**gclc Glutamate--cysteine ligase, Danio rerio**

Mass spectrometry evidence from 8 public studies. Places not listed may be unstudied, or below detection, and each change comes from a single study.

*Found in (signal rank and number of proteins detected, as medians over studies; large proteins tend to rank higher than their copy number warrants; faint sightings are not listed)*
- PAC2 cells: no. 750 of 6400 (1 study)
- sperm: no. 1300 of 4700 (1 study)
- eye: no. 1200 of 2700 (1 study)
- liver: no. 2000 of 5200 (1 study)
- atrium: no. 2300 of 5300 (1 study)
- ventricle: no. 2700 of 5000 (1 study)
- larval trunk: no. 3300 of 5700 (1 study)

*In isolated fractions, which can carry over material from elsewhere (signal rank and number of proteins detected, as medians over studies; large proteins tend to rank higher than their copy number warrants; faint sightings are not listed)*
- lens, cortex: no. 250 of 1600 (1 study)
- lens, nucleus: no. 350 of 1500 (1 study)

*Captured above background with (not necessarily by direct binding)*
- AHA-labeled (4 mM, 48 h) vs unlabeled control, in BONCAT (DBCO-agarose click) pull-downs from whole zebrafish larvae: 9.1× (n=3)

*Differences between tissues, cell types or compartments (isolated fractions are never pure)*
- lens nucleus vs lens cortex, in lens of adult wild-type AB zebrafish: 1.6× lower (n=3)